Tb927.11.12240 (cysteine peptidase, Clan CA, family C19, putative), Trypanosoma brucei

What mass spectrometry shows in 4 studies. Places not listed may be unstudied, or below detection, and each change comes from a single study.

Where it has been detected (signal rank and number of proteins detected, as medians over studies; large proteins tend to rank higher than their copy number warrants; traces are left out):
  bloodstream form [no. 1900 of 3900 (1 study)]
  cultured cells [no. 2000 of 3700 (3 studies, 1900 to 2600)]

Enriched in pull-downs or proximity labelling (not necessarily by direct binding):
  CARP3-BirA* proximity labelling vs control, in streptavidin pull-downs from Trypanosoma brucei bloodstream forms: quantified only in CARP3-BirA* (n=3)